Title: Plasmodium falciparum PF3D7_1466100, Serine/threonine-protein phosphatase [Q8IKH5]

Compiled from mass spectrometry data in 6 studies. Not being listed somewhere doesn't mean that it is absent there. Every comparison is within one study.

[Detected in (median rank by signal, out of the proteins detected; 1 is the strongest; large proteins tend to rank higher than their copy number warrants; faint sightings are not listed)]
gametocytes: no. 38 of 4300 (1 study)
asexual blood stage (Plasmodium falciparum with Homo sapiens): no. 68 of 5900 (1 study)
cultured cells (Plasmodium falciparum with Homo sapiens): no. 51 of 2500 (1 study)
stage V gametocytes: no. 1400 of 2300 (1 study)
cultured cells: no. 2100 of 3900 (2 studies, 1900 to 2200)

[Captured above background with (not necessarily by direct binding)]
streptavidin pull-downs from asynchronous blood-stage Plasmodium falciparum parasites with endogenously tagged AP4 mu subunit and N-terminally fused miniTurbo; rapalog vs no rapalog (N-terminal miniTurbo): 2.2x (n=2)